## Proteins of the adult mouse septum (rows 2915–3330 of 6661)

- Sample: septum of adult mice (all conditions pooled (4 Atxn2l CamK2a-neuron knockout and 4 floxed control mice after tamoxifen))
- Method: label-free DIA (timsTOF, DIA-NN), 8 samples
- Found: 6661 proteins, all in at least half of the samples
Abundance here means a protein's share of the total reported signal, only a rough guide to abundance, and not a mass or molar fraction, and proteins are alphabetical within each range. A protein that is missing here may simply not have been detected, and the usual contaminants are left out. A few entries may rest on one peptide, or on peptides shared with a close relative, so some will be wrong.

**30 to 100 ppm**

| gene | name | matched species |
| --- | --- | --- |
| ACSS1 |  |  |
| ACTL6B |  |  |
| ADCY8 |  |  |
| AKAP10 |  |  |
| AKAP9 |  |  |
| AKR1B15 |  |  |
| ANKRD29 |  |  |
| ANKRD46 |  |  |
| ANXA4 |  |  |
| APPL2 |  |  |
| ARHGAP6 |  |  |
| ARHGEF11 |  |  |
| ARIH2 |  |  |
| ARL15 |  |  |
| ATAD3A |  |  |
| ATP1B3 |  |  |
| BCR |  |  |
| BDNF |  |  |
| BMPR2 |  |  |
| BOD1 |  |  |
| BPNT2 |  |  |
| BUD31 |  |  |
| C11orf54 |  |  |
| C3 |  |  |
| CACNA1B |  |  |
| CACNA1C |  |  |
| CAD |  |  |
| CARM1 |  |  |
| CBARP |  |  |
| CCDC22 |  |  |
| CCNY |  |  |
| CDK16 |  |  |
| CEP170B | Centrosomal protein 170B | Oncorhynchus kisutch |
| CFDP1 |  |  |
| CHL1 |  |  |
| CHMP6 |  |  |
| CLIC5 |  |  |
| CLIP3 |  |  |
| CLPP |  |  |
| CMIP |  |  |
| COPG1 |  |  |
| CORO6 |  |  |
| COX14 |  |  |
| COX6A1 |  |  |
| CP |  |  |
| CPNE3 |  |  |
| CROCC |  |  |
| CSDC2 |  |  |
| CTPS2 |  |  |
| CYP46A1 |  |  |
| DGKI |  |  |
| DMD |  |  |
| DSTYK |  |  |
| DYRK1A |  |  |
| EDNRB |  |  |
| EFL1 |  |  |
| ELAC2 |  |  |
| Fam107b | Protein FAM107B isoform X1 | Dipodomys ordii |
| FBXO41 |  |  |
| FCHO2 |  |  |
| FGF12 |  |  |
| FLNC |  |  |
| GFPT1 |  |  |
| GIPC1 |  |  |
| GMPPA |  |  |
| GNG10 |  |  |
| GOLM2 |  |  |
| GOPC |  |  |
| GOSR1 |  |  |
| GPCPD1 |  |  |
| GRM8 |  |  |
| HCCS |  |  |
| IBA57 |  |  |
| ICAM5 |  |  |
| IFT22 |  |  |
| IMPDH1 |  |  |
| IP6K1 |  |  |
| ISCA1 |  |  |
| ITCH |  |  |
| KCNAB1 |  |  |
| KIDINS220 | Kinase D-interacting substrate of 220 kDa | Macaca nemestrina |
| LAMA2 |  |  |
| LAMB1 |  |  |
| LAMB2 |  |  |
| LMAN1 |  |  |
| MARCHF5 |  |  |
| MARS1 |  |  |
| MCUR1 |  |  |
| MDGA2 |  |  |
| MLST8 |  |  |
| MPRIP |  |  |
| MRPL19 |  |  |
| MRPL43 |  |  |
| MRPS25 |  |  |
| MTA2 |  |  |
| NAA10 |  |  |
| NAGA |  |  |
| NAV1 |  |  |
| NCK2 |  |  |
| NCSTN |  |  |
| NEBL |  |  |
| NKIRAS1 |  |  |
| NOP10 |  |  |
| NPL |  |  |
| NRG2 |  |  |
| NT5E |  |  |
| NUDT11 |  |  |
| NUDT5 |  |  |
| NUMA1 |  |  |
| NUMB |  |  |
| NUP214 |  |  |
| OXNAD1 |  |  |
| PALD1 |  |  |
| PCBP3 |  |  |
| PCSK2 |  |  |
| PFKFB2 |  |  |
| PGAM5 |  |  |
| PGM2 |  |  |
| PIKFYVE |  |  |
| PITHD1 |  |  |
| PKIA |  |  |
| PLPPR3 |  |  |
| POLDIP2 |  |  |
| POLR2F |  |  |
| PPIH |  |  |
| PPIP5K1 |  |  |
| PPP2R5B |  |  |
| PQBP1 |  |  |
| PRKAA1 |  |  |
| PRKAG1 |  |  |
| PRRC2A |  |  |
| PRRC2C |  |  |
| PTGR3 |  |  |
| PTPRJ |  |  |
| PUM2 |  |  |
| RALY |  |  |
| RBBP6 |  |  |
| RBBP7 |  |  |
| RCAN2 |  |  |
| RNF114 |  |  |
| RPL22L1 |  |  |
| RPL38 |  |  |
| RPS6KA1 |  |  |
| RPS6KB1 |  |  |
| S100A4 |  |  |
| SCN1A |  |  |
| SCN3B |  |  |
| SCRN3 |  |  |
| SEC63 |  |  |
| SELENBP1 |  |  |
| SEMA4B |  |  |
| SKIC8 |  |  |
| SLC25A20 |  |  |
| SLC39A10 |  |  |
| SMARCA5 |  |  |
| SMARCD1 |  |  |
| SMG7 |  |  |
| SNTB2 |  |  |
| SNX18 |  |  |
| SPOCK2 |  |  |
| SPRED1 |  |  |
| SRP19 |  |  |
| SRSF6 |  |  |
| STARD10 |  |  |
| STAT3 |  |  |
| SYAP1 |  |  |
| SYT13 |  |  |
| TBC1D7 |  |  |
| TDRKH |  |  |
| TENM4 |  |  |
| TNPO2 |  |  |
| TPH2 |  |  |
| TRAPPC8 |  |  |
| TRIM46 |  |  |
| TRPM3 |  |  |
| TSG101 |  |  |
| TSGA10 |  |  |
| TSN |  |  |
| TTC5 |  |  |
| UBAC1 |  |  |
| UBR1 |  |  |
| VMP1 |  |  |
| VPS13D |  |  |
| VPS28 |  |  |
| VPS37B |  |  |
| XRN2 |  |  |
| ZC3H15 |  |  |
| ZPR1 |  |  |

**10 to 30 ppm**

| gene | protein | organism |
| --- | --- | --- |
| ABLIM3 |  |  |
| ACOT9 |  |  |
| ACTBL2 |  |  |
| ACYP2 |  |  |
| ADAM9 |  |  |
| ADCY3 |  |  |
| ADI1 |  |  |
| ADPRS |  |  |
| AIF1L |  |  |
| AIMP1 |  |  |
| ANKRD28 |  |  |
| ANKRD34B |  |  |
| ARHGAP12 |  |  |
| ARHGEF1 |  |  |
| ARHGEF17 |  |  |
| ARL5A |  |  |
| ARPC1B |  |  |
| ARPP21 |  |  |
| ATRX |  |  |
| BET1 |  |  |
| BMERB1 |  |  |
| BPGM |  |  |
| BRINP1 |  |  |
| CACNG4 |  |  |
| CAMLG |  |  |
| CAPG |  |  |
| CBS |  |  |
| CCDC43 |  |  |
| CEP135 |  |  |
| CGNL1 |  |  |
| CHAMP1 |  |  |
| CIAO1 |  |  |
| CLUH |  |  |
| CNNM3 |  |  |
| CNTNAP4 |  |  |
| COA7 |  |  |
| COL18A1 |  |  |
| COMMD9 |  |  |
| COQ6 |  |  |
| CPNE5 |  |  |
| CRBN |  |  |
| CRTC1 |  |  |
| CTNNA3 |  |  |
| CUTC |  |  |
| CXADR |  |  |
| DCAF11 |  |  |
| DIP2A |  |  |
| DMWD |  |  |
| DOCK1 |  |  |
| EIF2B1 |  |  |
| ELP3 |  |  |
| EMB |  |  |
| ENY2 |  |  |
| EPHX1 |  |  |
| FAM171B | Protein FAM171B isoform X2 | Erinaceus europaeus |
| FDXR |  |  |
| FMN2 |  |  |
| FNTB |  |  |
| GALK1 |  |  |
| GCDH |  |  |
| GLT1D1 |  |  |
| GNPDA2 |  |  |
| GPC4 |  |  |
| GPSM1 |  |  |
| GPT |  |  |
| GPX1 |  |  |
| GRIP1 |  |  |
| GRK5 |  |  |
| GYS1 |  |  |
| HAPLN2 |  |  |
| HDAC2 |  |  |
| HECTD3 |  |  |
| HKDC1 |  |  |
| HNRNPH2 |  |  |
| HSDL1 |  |  |
| HTRA2 |  |  |
| HYPK |  |  |
| IFT81 |  |  |
| IGSF9B |  |  |
| INSR |  |  |
| ITFG1 |  |  |
| JUP |  |  |
| KCNA4 |  |  |
| KCND3 |  |  |
| KCNN2 |  |  |
| KIAA1549L | UPF0606 protein KIAA1549L homolog isoform X2 | Odocoileus virginianus |
| KIF13B |  |  |
| KIFAP3 |  |  |
| KSR2 |  |  |
| LRRC8C |  |  |
| LUZP1 |  |  |
| LYAR |  |  |
| LYPLA1 |  |  |
| LYSMD1 |  |  |
| LZTS1 |  |  |
| MAGI3 |  |  |
| MAN2C1 |  |  |
| MAP3K4 |  |  |
| MAPK8IP1 |  |  |
| MICALL1 |  |  |
| MRPL20 |  |  |
| MRPL3 |  |  |
| MTX1 |  |  |
| MYCBP |  |  |
| MYG1 |  |  |
| MYO5B |  |  |
| NAA30 |  |  |
| NAA35 |  |  |
| NARS2 |  |  |
| NCOA2 |  |  |
| NEK9 |  |  |
| NQO2 |  |  |
| NT5DC2 |  |  |
| NT5M |  |  |
| NTRK3 |  |  |
| NUP153 |  |  |
| NUP98 |  |  |
| NWD2 |  |  |
| PBX1 |  |  |
| PCDH19 |  |  |
| PDE10A |  |  |
| PDE6D |  |  |
| PDXDC1 |  |  |
| PDXP |  |  |
| PDZD8 |  |  |
| PEX5 |  |  |
| PHF14 |  |  |
| PHKA1 |  |  |
| PIGB |  |  |
| PIR |  |  |
| PITPNM2 |  |  |
| PJA2 |  |  |
| PLEKHA1 |  |  |
| PLEKHA5 |  |  |
| PLXNA2 |  |  |
| PNOC |  |  |
| PNPO |  |  |
| PNPT1 |  |  |
| POLR2I |  |  |
| POMGNT2 |  |  |
| PPFIBP2 |  |  |
| PPP1R14B |  |  |
| PRKACB |  |  |
| PRODH |  |  |
| PRORSD1P |  |  |
| PRPF3 |  |  |
| PRPF4B |  |  |
| PTPMT1 |  |  |
| PTPN9 |  |  |
| PTPRR |  |  |
| PYCR2 |  |  |
| QRSL1 |  |  |
| R3HDM1 |  |  |
| RABL2B |  |  |
| RALBP1 |  |  |
| RANBP10 |  |  |
| RAP2C |  |  |
| RASSF5 |  |  |
| RBM17 |  |  |
| RBM3 |  |  |
| RER1 |  |  |
| RGS17 |  |  |
| RHOC |  |  |
| RIMOC1 |  |  |
| RIPOR1 |  |  |
| RNF2 |  |  |
| RPS6KA3 |  |  |
| RRAGC |  |  |
| SAFB2 |  |  |
| SCYL1 |  |  |
| SDCBP |  |  |
| SDHAF2 |  |  |
| SH3PXD2A |  |  |
| SHISA4 |  |  |
| SHISA6 |  |  |
| SIPA1L3 |  |  |
| SLAIN1 |  |  |
| SLC24A3 |  |  |
| SLC25A23 |  |  |
| SLC44A2 |  |  |
| SLC9A6 |  |  |
| SNRNP40 |  |  |
| SORL1 |  |  |
| SPAG7 |  |  |
| SPARCL1 |  |  |
| SPG7 |  |  |
| SPRYD4 |  |  |
| SQOR |  |  |
| SRRM1 |  |  |
| STK4 |  |  |
| STX5 |  |  |
| SUGP2 |  |  |
| SURF4 |  |  |
| SYT12 |  |  |
| SYT17 |  |  |
| SYT6 |  |  |
| TAF15 |  |  |
| TANC1 |  |  |
| TBC1D13 |  |  |
| THUMPD1 |  |  |
| TIA1 |  |  |
| TIMM10B |  |  |
| TJP3 |  |  |
| TMEM87A |  |  |
| TMX3 |  |  |
| TOMM6 |  |  |
| TRIP12 |  |  |
| TRIQK |  |  |
| TUBGCP2 |  |  |
| U2SURP |  |  |
| UAP1 |  |  |
| UBE4B |  |  |
| UBL4A |  |  |
| UBLCP1 |  |  |
| UBXN1 |  |  |
| UFSP2 |  |  |
| USP32 |  |  |
| USP39 |  |  |
| VPS35L |  |  |
| WDR11 |  |  |
| WDR91 |  |  |
| WWP1 |  |  |
| XXYLT1 |  |  |
| YES1 |  |  |
| ZER1 |  |  |
| ZFYVE21 |  |  |
| ZMPSTE24 |  |  |
| ZNF22 |  |  |